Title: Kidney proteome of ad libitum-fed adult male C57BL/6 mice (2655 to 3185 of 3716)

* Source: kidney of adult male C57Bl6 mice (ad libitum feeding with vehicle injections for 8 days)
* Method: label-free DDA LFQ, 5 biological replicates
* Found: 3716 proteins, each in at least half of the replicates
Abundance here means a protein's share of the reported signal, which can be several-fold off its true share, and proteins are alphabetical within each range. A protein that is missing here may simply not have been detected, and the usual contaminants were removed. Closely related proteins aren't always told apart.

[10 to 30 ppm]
* Abhd3 (Phospholipase ABHD3)
* Acot7 (Cytosolic acyl coenzyme A thioester hydrolase)
* Acsl4 (Long-chain-fatty-acid--CoA ligase 4)
* Adi1 (Acireductone dioxygenase)
* Adissp (Adipose-secreted signaling protein)
* Adnp (Activity-dependent neuroprotector homeobox protein)
* Adss1 (Adenylosuccinate synthetase isozyme 1)
* Akap10 (A-kinase anchor protein 10, mitochondrial)
* Ankrd28 (Serine/threonine-protein phosphatase 6 regulatory ankyrin repeat subunit A)
* Ankrd44 (Serine/threonine-protein phosphatase 6 regulatory ankyrin repeat subunit B)
* Ap3s1 (AP-3 complex subunit sigma-1)
* Arfgef2 (Brefeldin A-inhibited guanine nucleotide-exchange protein 2)
* Arfip2 (Arfaptin-2)
* Arhgap24 (Rho GTPase-activating protein 24)
* Arhgap5 (Rho GTPase-activating protein 5)
* Arhgef1 (Rho guanine nucleotide exchange factor 1)
* Arhgef2 (Rho guanine nucleotide exchange factor 2)
* Arih1 (E3 ubiquitin-protein ligase ARIH1)
* Arvcf (Splicing regulator ARVCF)
* Asap2 (Arf-GAP with SH3 domain, ANK repeat and PH domain-containing protein 2)
* Asb9 (Ankyrin repeat and SOCS box protein 9)
* Atg3 (Ubiquitin-like-conjugating enzyme ATG3)
* Atl2 (Atlastin-2)
* Atp1b3 (Sodium/potassium-transporting ATPase subunit beta-3)
* Atpaf2 (ATP synthase mitochondrial F1 complex assembly factor 2)
* Atxn10 (Ataxin-10)
* Azgp1 (Zinc-alpha-2-glycoprotein)
* Bag1 (BAG family molecular chaperone regulator 1)
* Basp1 (Brain acid soluble protein 1)
* Bin1 (Myc box-dependent-interacting protein 1)
* C8b (Complement component C8 beta chain)
* C8g (Complement component C8 gamma chain)
* C9 (Complement component C9)
* Cars1 (Cysteine--tRNA ligase, cytoplasmic)
* Cars2 (Probable cysteine--tRNA ligase, mitochondrial)
* Casp6 (Caspase-6)
* Cbx5 (Chromobox protein homolog 5)
* Cc2d1b (Coiled-coil and C2 domain-containing protein 1B)
* Cd200 (OX-2 membrane glycoprotein)
* Cd9 (CD9 antigen)
* Cdc5l (Cell division cycle 5-like protein)
* Cdk5rap3 (CDK5 regulatory subunit-associated protein 3)
* Cds2 (Phosphatidate cytidylyltransferase 2)
* Chchd1 (Small ribosomal subunit protein mS37)
* Chchd5 (Coiled-coil-helix-coiled-coil-helix domain-containing protein 5)
* Chmp3 (Charged multivesicular body protein 3)
* Ciao1 (Probable cytosolic iron-sulfur protein assembly protein CIAO1)
* Ciao3 (Cytosolic iron-sulfur assembly component 3)
* Cmtr1 (Cap-specific mRNA (nucleoside-2'-O-)-methyltransferase 1)
* Cnot1 (CCR4-NOT transcription complex subunit 1)
* Col1a1 (Collagen alpha-1(I) chain)
* Col6a6 (Collagen alpha-6(VI) chain)
* Commd7 (COMM domain-containing protein 7)
* Comtd1 (Catechol O-methyltransferase domain-containing protein 1)
* Cops8 (COP9 signalosome complex subunit 8)
* Cryzl1 (Quinone oxidoreductase-like protein 1)
* Csnk1a1 (Casein kinase I isoform alpha)
* Ctbs (Di-N-acetylchitobiase)
* Cyfip2 (Cytoplasmic FMR1-interacting protein 2)
* Cyp20a1 (Cytochrome P450 20A1)
* Dctn3 (Dynactin subunit 3)
* Dctn6 (Dynactin subunit 6)
* Ddrgk1 (DDRGK domain-containing protein 1)
* Ddx39a (ATP-dependent RNA helicase DDX39A)
* Dennd10 (DENN domain-containing protein 10)
* Denr (Density-regulated protein)
* Dguok (Deoxyguanosine kinase, mitochondrial)
* Dmd (Dystrophin)
* Dnajb12 (DnaJ homolog subfamily B member 12)
* Dnajb4 (DnaJ homolog subfamily B member 4)
* Dnase1 (Deoxyribonuclease-1)
* Dnm3 (Dynamin-3)
* Dock1 (Dedicator of cytokinesis protein 1)
* Dock9 (Dedicator of cytokinesis protein 9)
* Dpm1 (Dolichol-phosphate mannosyltransferase subunit 1)
* Dpy30 (Protein dpy-30 homolog)
* Dr1 (Protein Dr1)
* Drg1 (Developmentally-regulated GTP-binding protein 1)
* Dtd2 (D-aminoacyl-tRNA deacylase 2)
* Dtnb (Dystrobrevin beta)
* Dynlt3 (Dynein light chain Tctex-type 3)
* Efemp1 (EGF-containing fibulin-like extracellular matrix protein 1)
* Efhd2 (EF-hand domain-containing protein D2)
* Eif2b4 (Translation initiation factor eIF2B subunit delta)
* Eif2b5 (Translation initiation factor eIF2B subunit epsilon)
* Eif2s3y (Eukaryotic translation initiation factor 2 subunit 3, Y-linked)
* Eif4ebp2 (Eukaryotic translation initiation factor 4E-binding protein 2)
* Elac2 (Zinc phosphodiesterase ELAC protein 2)
* Elmo3 (Engulfment and cell motility protein 3)
* Emc7 (Endoplasmic reticulum membrane protein complex subunit 7)
* Eml4 (Echinoderm microtubule-associated protein-like 4)
* Enah (Protein enabled homolog)
* Erc1 (ELKS/Rab6-interacting/CAST family member 1)
* Erlin1 (Erlin-1)
* Esrp2 (Epithelial splicing regulatory protein 2)
* Esyt2 (Extended synaptotagmin-2)
* Exoc2 (Exocyst complex component 2)
* Exoc6 (Exocyst complex component 6)
* Fadd (FAS-associated death domain protein)
* Faf1 (FAS-associated factor 1)
* Fam98a (Protein FAM98A)
* Far1 (Fatty acyl-CoA reductase 1)
* Fbln5 (Fibulin-5)
* Fdps (Farnesyl pyrophosphate synthase)
* Fdx2 (Ferredoxin-2, mitochondrial)
* Fermt1 (Fermitin family homolog 1)
* Fhl3 (Four and a half LIM domains protein 3)
* Flii (Protein flightless-1 homolog)
* Fn3krp (Ketosamine-3-kinase)
* Fnbp1l (Formin-binding protein 1-like)
* Fnta (Protein farnesyltransferase/geranylgeranyltransferase type-1 subunit alpha)
* Fxn (Frataxin, mitochondrial)
* Fxr2 (RNA-binding protein FXR2)
* Gabarapl1 (Gamma-aminobutyric acid receptor-associated protein-like 1)
* Gapvd1 (GTPase-activating protein and VPS9 domain-containing protein 1)
* Gipc1 (PDZ domain-containing protein GIPC1)
* Glrx2 (Glutaredoxin-2, mitochondrial)
* Glyr1 (Cytokine-like nuclear factor N-PAC)
* Gnpda2 (Glucosamine-6-phosphate deaminase 2)
* Gpam (Glycerol-3-phosphate acyltransferase 1, mitochondrial)
* Gpt2 (Alanine aminotransferase 2)
* H1-4 (Histone H1.4)
* Hdgfl2 (Hepatoma-derived growth factor-related protein 2)
* Hm13 (Signal peptide peptidase)
* Hmgb3 (High mobility group protein B3)
* Hnmt (Histamine N-methyltransferase)
* Hsbp1 (Heat shock factor-binding protein 1)
* Hypk (Huntingtin-interacting protein K)
* Icam1 (Intercellular adhesion molecule 1)
* Igfbp4 (Insulin-like growth factor-binding protein 4)
* Ik (Protein Red)
* Isca1 (Iron-sulfur cluster assembly 1 homolog, mitochondrial)
* Isg15 (Ubiquitin-like protein ISG15)
* Itgav (Integrin alpha-V)
* Itih3 (Inter-alpha-trypsin inhibitor heavy chain H3)
* Itsn2 (Intersectin-2)
* Kank2 (KN motif and ankyrin repeat domain-containing protein 2)
* Kap (Kidney androgen-regulated protein)
* Kif21a (Kinesin-like protein KIF21A)
* Klc2 (Kinesin light chain 2)
* Kras (GTPase KRas)
* Lama4 (Laminin subunit alpha-4)
* Lbr (Delta(14)-sterol reductase LBR)
* Lclat1 (Lysocardiolipin acyltransferase 1)
* Lipe (Hormone-sensitive lipase)
* Lman2l (VIP36-like protein)
* Lmcd1 (LIM and cysteine-rich domains protein 1)
* Lnpep (Leucyl-cystinyl aminopeptidase)
* Lrrc40 (Leucine-rich repeat-containing protein 40)
* Lrrc59 (Leucine-rich repeat-containing protein 59)
* Lsm3 (U6 snRNA-associated Sm-like protein LSm3)
* Luc7l3 (Luc7-like protein 3)
* Lztfl1 (Leucine zipper transcription factor-like protein 1)
* Maip1 (m-AAA protease-interacting protein 1, mitochondrial)
* Maob (Amine oxidase [flavin-containing] B)
* Map2k4 (Dual specificity mitogen-activated protein kinase kinase 4)
* Map7 (Ensconsin)
* Mapkapk2 (MAP kinase-activated protein kinase 2)
* Mbnl2 (Muscleblind-like protein 2)
* Mboat7 (Membrane-bound acylglycerophosphatidylinositol O-acyltransferase MBOAT7)
* Mgll (Monoglyceride lipase)
* Mien1 (Migration and invasion enhancer 1)
* Mob4 (MOB-like protein phocein)
* Mon2 (Protein MON2 homolog)
* Mpp7 (MAGUK p55 subfamily member 7)
* Mpv17 (Mitochondrial inner membrane protein Mpv17)
* Mpv17l (Mpv17-like protein)
* Mrpl18 (Large ribosomal subunit protein uL18m)
* Mrpl41 (Large ribosomal subunit protein mL41)
* Mrpl47 (Large ribosomal subunit protein uL29m)
* Mrpl49 (Large ribosomal subunit protein mL49)
* Mrpl54 (Large ribosomal subunit protein mL54)
* Mrps10 (Small ribosomal subunit protein uS10m)
* Mrps16 (Small ribosomal subunit protein bS16m)
* Mrps17 (Small ribosomal subunit protein uS17m)
* Mtm1 (Myotubularin)
* Mtres1 (Mitochondrial transcription rescue factor 1)
* Mup17 (Major urinary protein 17)
* Mybbp1a (Myb-binding protein 1A)
* Myef2 (Myelin expression factor 2)
* Myo1b (Unconventional myosin-Ib)
* Naa10/Naa11 (N-alpha-acetyltransferase 10)
* Naa25 (N-alpha-acetyltransferase 25, NatB auxiliary subunit)
* Nanp (N-acylneuraminate-9-phosphatase)
* Nars2 (Asparaginyl-tRNA synthetase)
* Nasp (Nuclear autoantigenic sperm protein)
* Nat8f1/Nat8b-ps (N-acetyltransferase 8F1)
* Ncoa5 (Nuclear receptor coactivator 5)
* Ncoa7 (Nuclear receptor coactivator 7)
* Ndufaf6 (NADH dehydrogenase (ubiquinone) complex I, assembly factor 6)
* Nek7 (Serine/threonine-protein kinase Nek7)
* Nes (Nestin)
* Nfia (Nuclear factor 1 A-type)
* Nhp2 (H/ACA ribonucleoprotein complex subunit 2)
* Nipsnap3b (Protein NipSnap homolog 3B)
* Nudcd2 (NudC domain-containing protein 2)
* Nudt14 (Uridine diphosphate glucose pyrophosphatase NUDT14)
* Nudt16l1 (Tudor-interacting repair regulator protein)
* Nudt7 (Peroxisomal coenzyme A diphosphatase NUDT7)
* Nup160 (Nuclear pore complex protein Nup160)
* Nup62 (Nuclear pore glycoprotein p62)
* Ogfr (Opioid growth factor receptor)
* P01878 (Ig alpha chain C region)
* Pacsin3 (Protein kinase C and casein kinase II substrate protein 3)
* Paip1 (Polyadenylate-binding protein-interacting protein 1)
* Pank4 (4'-phosphopantetheine phosphatase)
* Parp1 (Poly [ADP-ribose] polymerase 1)
* Pcbd2 (Pterin-4-alpha-carbinolamine dehydratase 2)
* Pctp (Phosphatidylcholine transfer protein)
* Pdcd4 (Programmed cell death protein 4)
* Pdzd11 (PDZ domain-containing protein 11)
* Pef1 (Peflin)
* Pex26 (Peroxisome assembly protein 26)
* Pex39 (Peroxisomal biogenesis factor 39)
* Pf4 (Platelet factor 4)
* Phyhipl (Phytanoyl-CoA hydroxylase-interacting protein-like)
* Pik3c2a (Phosphatidylinositol 4-phosphate 3-kinase C2 domain-containing subunit alpha)
* Pkn2 (Serine/threonine-protein kinase N2)
* Plbd2 (Putative phospholipase B-like 2)
* Plcb3 (1-phosphatidylinositol 4,5-bisphosphate phosphodiesterase beta-3)
* Plcl1 (Inactive phospholipase C-like protein 1)
* Plpp3 (Phospholipid phosphatase 3)
* Plxdc2 (Plexin domain-containing protein 2)
* Pml (Protein PML)
* Pnn (Pinin)
* Pon1 (Serum paraoxonase/arylesterase 1)
* Ppil1 (Peptidyl-prolyl cis-trans isomerase-like 1)
* Ppp2r1b (Serine/threonine-protein phosphatase 2A 65 kDa regulatory subunit A beta isoform)
* Ppp2r5e (Serine/threonine-protein phosphatase 2A 56 kDa regulatory subunit epsilon isoform)
* Ppp6r1 (Serine/threonine-protein phosphatase 6 regulatory subunit 1)
* Preb (Guanine nucleotide-exchange factor SEC12)
* Prkcd (Protein kinase C delta type)
* Prkra (Interferon-inducible double-stranded RNA-dependent protein kinase activator A)
* Prorsd1 (Prolyl-tRNA synthetase associated domain-containing protein 1)
* Prpf4 (U4/U6 small nuclear ribonucleoprotein Prp4)
* Psat1 (Phosphoserine aminotransferase)
* Psme3 (Proteasome activator complex subunit 3)
* Psme4 (Proteasome activator complex subunit 4)
* Ptk2 (Focal adhesion kinase 1)
* Ptpmt1 (Phosphatidylglycerophosphatase and protein-tyrosine phosphatase 1)
* Pycard (Apoptosis-associated speck-like protein containing a CARD)
* Pygm (Glycogen phosphorylase, muscle form)
* Pym1 (Partner of Y14 and mago)
* Pyurf (Protein preY, mitochondrial)
* Rab17 (Ras-related protein Rab-17)
* Rab3gap1 (Rab3 GTPase-activating protein catalytic subunit)
* Rab8b (Ras-related protein Rab-8B)
* Rabgap1l (Rab GTPase-activating protein 1-like)
* Rap1gap (Rap1 GTPase-activating protein 1)
* Raver1 (Ribonucleoprotein PTB-binding 1)
* Rbm17 (Splicing factor 45)
* Rexo2 (Oligoribonuclease, mitochondrial)
* Rhog (Rho-related GTP-binding protein RhoG)
* Rigi (Antiviral innate immune response receptor RIG-I)
* Rnase4 (Ribonuclease 4)
* Rock1 (Rho-associated protein kinase 1)
* Rock2 (Rho-associated protein kinase 2)
* Rpl36a (Large ribosomal subunit protein eL42)
* Rraga/Rragb (Ras-related GTP-binding protein A)
* Rras2 (Ras-related protein R-Ras2)
* RtcA (RNA 3'-terminal phosphate cyclase)
* Sap18 (Histone deacetylase complex subunit SAP18)
* Sart3 (Spliceosome associated factor 3, U4/U6 recycling protein)
* Sat2 (Thialysine N-epsilon-acetyltransferase)
* Scarb2 (Lysosome membrane protein 2)
* Scgb1a1 (Uteroglobin)
* Sco1 (Protein SCO1 homolog, mitochondrial)
* Sco2 (Protein SCO2 homolog, mitochondrial)
* Scrib (Protein scribble homolog)
* Sec62 (Translocation protein SEC62)
* Selenof (Selenoprotein F)
* Serpina3n (Serine protease inhibitor A3N)
* Serpinf1 (Pigment epithelium-derived factor)
* Sf3a2 (Splicing factor 3A subunit 2)
* Sf3b4 (Splicing factor 3B subunit 4)
* Sgpl1 (Sphingosine-1-phosphate lyase 1)
* Sh3glb1 (Endophilin-B1)
* Sirt2 (NAD-dependent protein deacetylase sirtuin-2)
* Slc12a9 (Solute carrier family 12 member 9)
* Slc16a7 (Monocarboxylate transporter 2)
* Slc22a27 (Solute carrier family 22 member 27)
* Slc25a16 (Solute carrier family 25 member 16)
* Slc25a35 (Solute carrier family 25 member 35)
* Slc25a46 (Mitochondrial outer membrane protein SLC25A46)
* Slc26a1 (Sulfate anion transporter 1)
* Slc29a3 (Equilibrative nucleoside transporter 3)
* Slc33a1 (Acetyl-coenzyme A transporter 1)
* Smpd2 (Sphingomyelin phosphodiesterase 2)
* Sms (Spermine synthase)
* Snta1 (Alpha-1-syntrophin)
* Snw1 (SNW domain-containing protein 1)
* Spcs2 (Signal peptidase complex subunit 2)
* Sptlc1 (Serine palmitoyltransferase 1)
* Sptlc2 (Serine palmitoyltransferase 2)
* Srpk1 (SRSF protein kinase 1)
* Srsf9 (Serine/arginine-rich splicing factor 9)
* Stat5b/Stat5a (Signal transducer and activator of transcription 5B)
* Stx3 (Syntaxin-3)
* Stx4 (Syntaxin-4)
* Surf4 (Surfeit locus protein 4)
* Synj1 (Synaptojanin-1)
* Tanc2 (Protein TANC2)
* Tars2 (Threonine--tRNA ligase, mitochondrial)
* Tax1bp3 (Tax1-binding protein 3)
* TCAIM (T-cell activation inhibitor, mitochondrial)
* Tcn2 (Transcobalamin-2)
* Tdrp (Testis development-related protein)
* Tfrc (Transferrin receptor protein 1)
* Timm10b (Mitochondrial import inner membrane translocase subunit Tim10 B)
* Timm17a (Mitochondrial import inner membrane translocase subunit Tim17-A)
* Timm17b (Mitochondrial import inner membrane translocase subunit Tim17-B)
* Timmdc1 (Complex I assembly factor TIMMDC1, mitochondrial)
* Tm9sf1 (Transmembrane 9 superfamily member 1)
* Tmed1 (Transmembrane emp24 domain-containing protein 1)
* Tmem126a (Transmembrane protein 126A)
* Tmx2 (Thioredoxin-related transmembrane protein 2)
* Tomm34 (Mitochondrial import receptor subunit TOM34)
* Trappc12 (Trafficking protein particle complex subunit 12)
* Triobp (TRIO and F-actin-binding protein)
* Trmt112 (Multifunctional methyltransferase subunit TRM112-like protein)
* Trmu (Mitochondrial tRNA-specific 2-thiouridylase 1)
* Trpv4 (Transient receptor potential cation channel subfamily V member 4)
* Tspo (Translocator protein)
* Tsr2 (Pre-rRNA-processing protein TSR2 homolog)
* Twf2 (Twinfilin-2)
* Txnrd3 (Thioredoxin reductase 3)
* Tysnd1 (Peroxisomal leader peptide-processing protease)
* U2surp (U2 snRNP-associated SURP motif-containing protein)
* Uaca (Uveal autoantigen with coiled-coil domains and ankyrin repeats)
* Uba3 (NEDD8-activating enzyme E1 catalytic subunit)
* Ublcp1 (Ubiquitin-like domain-containing CTD phosphatase 1)
* Ubqln4 (Ubiquilin-4)
* Ubtf (Nucleolar transcription factor 1)
* Ubxn6 (UBX domain-containing protein 6)
* Upb1 (Beta-ureidopropionase)
* Upp1 (Uridine phosphorylase 1)
* Usp2 (Ubiquitin carboxyl-terminal hydrolase 2)
* Usp39 (Ubiquitin carboxyl-terminal hydrolase 39)
* Vmp1 (Vacuole membrane protein 1)
* Vps26c (Vacuolar protein sorting-associated protein 26C)
* Vps50 (Syndetin)
* Vrk3 (Serine/threonine-protein kinase VRK3)
* Wasf2 (Actin-binding protein WASF2)
* Washc4 (WASH complex subunit 4)
* Wdr11 (WD repeat-containing protein 11)
* Wdr48 (WD repeat-containing protein 48)
* Wdr82 (WD repeat-containing protein 82)
* Wdr91 (WD repeat-containing protein 91)
* Xrcc6 (X-ray repair cross-complementing protein 6)
* Xrn2 (5'-3' exoribonuclease 2)
* Ybx3 (Y-box-binding protein 3)
* Znf326 (DBIRD complex subunit ZNF326)
* Zzef1 (Zinc finger ZZ-type and EF-hand domain-containing protein 1)

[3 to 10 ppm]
* Abcb10 (ATP-binding cassette sub-family B member 10, mitochondrial)
* Abhd16a (Phosphatidylserine lipase ABHD16A)
* Acsl5 (Long-chain-fatty-acid--CoA ligase 5)
* Akap9 (A-kinase anchor protein 9)
* Akt1s1 (Proline-rich AKT1 substrate 1)
* Ankib1 (Ankyrin repeat and IBR domain-containing protein 1)
* Ano6 (Anoctamin-6)
* Ate1 (Arginyl-tRNA--protein transferase 1)
* Atg16l1 (Autophagy-related protein 16-1)
* Atp2b4 (Plasma membrane calcium-transporting ATPase 4)
* Bad (Bcl2-associated agonist of cell death)
* Bag2 (BAG family molecular chaperone regulator 2)
* Bax (Apoptosis regulator BAX)
* Bsdc1 (BSD domain-containing protein 1)
* Bzw2 (eIF5-mimic protein 1)
* Cad (Multifunctional protein CAD)
* Camsap3 (Calmodulin-regulated spectrin-associated protein 3)
* Carmil1 (F-actin-uncapping protein LRRC16A)
* Cbr3 (Carbonyl reductase [NADPH] 3)
* Ccdc25 (Coiled-coil domain-containing protein 25)
* Cdc42ep1 (Cdc42 effector protein 1)
* Celf1 (CUGBP Elav-like family member 1)
* Cfp (Properdin)
* Cherp (Calcium homeostasis endoplasmic reticulum protein)
* Chid1 (Chitinase domain-containing protein 1)
* Chmp5 (Charged multivesicular body protein 5)
* Cirbp (Cold-inducible RNA-binding protein)
* Ckap5 (Cytoskeleton-associated protein 5)
* Col4a1 (Collagen alpha-1(IV) chain)
* Commd4 (COMM domain-containing protein 4)
* Commd5 (COMM domain-containing protein 5)
* Commd8 (COMM domain-containing protein 8)
* Cpeb4 (Cytoplasmic polyadenylation element-binding protein 4)
* Cpsf3 (Cleavage and polyadenylation specificity factor subunit 3)
* Cstf1 (Cleavage stimulation factor subunit 1)
* Ctps1 (CTP synthase 1)
* Cux1 (Homeobox protein cut-like 1)
* Dad1 (Dolichyl-diphosphooligosaccharide--protein glycosyltransferase subunit DAD1)
* Dcaf11 (DDB1- and CUL4-associated factor 11)
* Ddo (D-aspartate oxidase)
* Ddx3y (ATP-dependent RNA helicase DDX3Y)
* Dis3l2 (DIS3-like exonuclease 2)
* Dmac2l (ATP synthase subunit s, mitochondrial)
* Dnaja4 (DnaJ homolog subfamily A member 4)
* Dock7 (Dedicator of cytokinesis protein 7)
* Dock8 (Dedicator of cytokinesis protein 8)
* Ears2 (Nondiscriminating glutamyl-tRNA synthetase EARS2, mitochondrial)
* Epb42 (Protein 4.2)
* Fabp7 (Fatty acid-binding protein, brain)
* Flot2 (Flotillin-2)
* Fn3k (Fructosamine-3-kinase)
* Foxred1 (FAD-dependent oxidoreductase domain-containing protein 1)
* Gale (UDP-glucose 4-epimerase)
* Gbp2 (Guanylate-binding protein 2)
* Gchfr (GTP cyclohydrolase 1 feedback regulatory protein)
* Gga1 (ADP-ribosylation factor-binding protein GGA1)
* Gnpat (Dihydroxyacetone phosphate acyltransferase)
* Golga5 (Golgin subfamily A member 5)
* Gsk3a (Glycogen synthase kinase-3 alpha)
* Gstm4 (Glutathione S-transferase Mu 4)
* Gtpbp1 (GTP-binding protein 1)
* H2-Ab1 (H-2 class II histocompatibility antigen, A beta chain)
* H2-K1 (H-2 class I histocompatibility antigen, K-B alpha chain)
* Hbs1l (HBS1-like protein)
* Hdgfl3 (Hepatoma-derived growth factor-related protein 3)
* Higd2a (HIG1 domain family member 2A)
* Hsd3b2 (3 beta-hydroxysteroid dehydrogenase/Delta 5-->4-isomerase type 2)
* Hspa14 (Heat shock 70 kDa protein 14)
* Ikbkb (Inhibitor of nuclear factor kappa-B kinase subunit beta)
* Ilvbl (2-hydroxyacyl-CoA lyase 2)
* Inpp5j (Phosphatidylinositol 4,5-bisphosphate 5-phosphatase A)
* Irf2bp2 (Interferon regulatory factor 2-binding protein 2)
* Iyd (Iodotyrosine deiodinase 1)
* Lage3 (EKC/KEOPS complex subunit Lage3)
* Lgals3bp (Galectin-3-binding protein)
* Lsm4 (U6 snRNA-associated Sm-like protein LSm4)
* Lzic (Protein LZIC)
* Map2k6 (Dual specificity mitogen-activated protein kinase kinase 6)
* Mark2 (Serine/threonine-protein kinase MARK2)
* Me2 (NAD-dependent malic enzyme, mitochondrial)
* Mob1a/Mob1b (MOB kinase activator 1A)
* Mogat1 (2-acylglycerol O-acyltransferase 1)
* Mogs (Mannosyl-oligosaccharide glucosidase)
* Mrpl16 (Large ribosomal subunit protein uL16m)
* Mrpl30 (Large ribosomal subunit protein uL30m)
* Mrpl42 (Large ribosomal subunit protein mL42)
* Mrps18a (Large ribosomal subunit protein mL66)
* Mtfp1 (Mitochondrial fission process protein 1)
* Mtmr12 (Myotubularin-related protein 12)
* Ndufaf4 (NADH dehydrogenase [ubiquinone] 1 alpha subcomplex assembly factor 4)
* Ndufaf5 (Arginine-hydroxylase NDUFAF5, mitochondrial)
* Nmrk1 (Nicotinamide riboside kinase 1)
* Nop56 (Nucleolar protein 56)
* Nrbp1 (Nuclear receptor-binding protein)
* Nubp2 (Cytosolic Fe-S cluster assembly factor NUBP2)
* Nudt3 (Diphosphoinositol polyphosphate phosphohydrolase 1)
* Nup133 (Nuclear pore complex protein Nup133)
* Nup214 (Nuclear pore complex protein Nup214)
* Oard1 (ADP-ribose glycohydrolase OARD1)
* Osgep (tRNA N6-adenosine threonylcarbamoyltransferase)
* P4ha1 (Prolyl 4-hydroxylase subunit alpha-1)
* Pabpn1 (Polyadenylate-binding protein 2)
* Pank1 (Pantothenate kinase 1)
* Pdlim7 (PDZ and LIM domain protein 7)
* Pgrmc2 (Membrane-associated progesterone receptor component 2)
* Pitpnc1 (Cytoplasmic phosphatidylinositol transfer protein 1)
* Plekhf2 (Pleckstrin homology domain-containing family F member 2)
* Pnkd (Probable thioesterase PNKD)
* Pnkp (Bifunctional polynucleotide phosphatase/kinase)
* Polr2a (DNA-directed RNA polymerase II subunit RPB1)
* Polr2c (DNA-directed RNA polymerase II subunit RPB3)
* Ppp1r8 (Nuclear inhibitor of protein phosphatase 1)
* Ppp2r5a (Serine/threonine-protein phosphatase 2A 56 kDa regulatory subunit alpha isoform)
* Pptc7 (Protein phosphatase PTC7 homolog)
* Prkaa1 (5'-AMP-activated protein kinase catalytic subunit alpha-1)
* Prmt5 (Protein arginine N-methyltransferase 5)
* Psip1 (PC4 and SFRS1-interacting protein)
* Ptgs1 (Prostaglandin G/H synthase 1)
* Ptp4a2 (Protein tyrosine phosphatase type IVA 2)
* Rab3gap2 (Rab3 GTPase-activating protein non-catalytic subunit)
* Rcn3 (Reticulocalbin-3)
* Rnmt (mRNA cap guanine-N(7) methyltransferase)
* Rpl14 (Large ribosomal subunit protein eL14)
* Safb2 (Scaffold attachment factor B2)
* Sart1 (U4/U6.U5 tri-snRNP-associated protein 1)
* Scyl1 (N-terminal kinase-like protein)
* Sdf2l1 (Stromal cell-derived factor 2-like protein 1)
* Sf3b6 (Splicing factor 3B subunit 6)
* Slc22a7 (Solute carrier family 22 member 7)
* Slc25a17 (Peroxisomal membrane protein PMP34)
* Slc2a5 (Solute carrier family 2, facilitated glucose transporter member 5)
* Slc35a3 (UDP-N-acetylglucosamine transporter)
* Slc5a11 (Sodium/myo-inositol cotransporter 2)
* Smarca2 (SWI/SNF-related matrix-associated actin-dependent regulator of chromatin subfamily A member 2)
* Smarca5 (SWI/SNF-related matrix-associated actin-dependent regulator of chromatin subfamily A member 5)
* Smim20 (Small integral membrane protein 20)
* Snapin (SNARE-associated protein Snapin)
* Snrpe (Small nuclear ribonucleoprotein E)
* Srp14 (Signal recognition particle 14 kDa protein)
* Srprb (Signal recognition particle receptor subunit beta)
* Srrm1 (Serine/arginine repetitive matrix protein 1)
* Ssbp1 (Single-stranded DNA-binding protein, mitochondrial)
* Ssr1 (Translocon-associated protein subunit alpha)
* Ssrp1 (FACT complex subunit SSRP1)
* Strn (Striatin)
* Stub1 (E3 ubiquitin-protein ligase CHIP)
* Stx6 (Syntaxin-6)
* Stxbp1 (Syntaxin-binding protein 1)
* Supt16h (FACT complex subunit SPT16)
* Tes (Testin)
* Thyn1 (Thymocyte nuclear protein 1)
* Tmem135 (Transmembrane protein 135)
* Tmem176b (Transmembrane protein 176B)
* Tmem65 (Transmembrane protein 65)
* Tmx1 (Thioredoxin-related transmembrane protein 1)
* Tollip (Toll-interacting protein)
* Tprn (Taperin)
* Trappc13 (Trafficking protein particle complex subunit 13)
* Ttc19 (Tetratricopeptide repeat protein 19, mitochondrial)
* Ube4a (Ubiquitin conjugation factor E4 A)
* Ubl4a (Ubiquitin-like protein 4A)
* Ufd1 (Ubiquitin recognition factor in ER-associated degradation protein 1)
* Uqcc2 (Ubiquinol-cytochrome c reductase complex assembly factor 2)
* Usp8 (Ubiquitin carboxyl-terminal hydrolase 8)
* Vps13a (Intermembrane lipid transfer protein VPS13A)
* Vps33a (Vacuolar protein sorting-associated protein 33A)
* Vps33b (Vacuolar protein sorting-associated protein 33B)
* Vps51 (Vacuolar protein sorting-associated protein 51 homolog)
* Vps52 (Vacuolar protein sorting-associated protein 52 homolog)
* Vps53 (Vacuolar protein sorting-associated protein 53 homolog)
* Wdr7 (WD repeat-containing protein 7)
* Wdr81 (WD repeat-containing protein 81)
* Yap1 (Transcriptional coactivator YAP1)
* Yif1b (Protein YIF1B)
* Zbtb8os (Protein archease)
* Zc3h18 (Zinc finger CCCH domain-containing protein 18)
* Znrd2 (Protein ZNRD2)
* Zpr1 (Zinc finger protein ZPR1)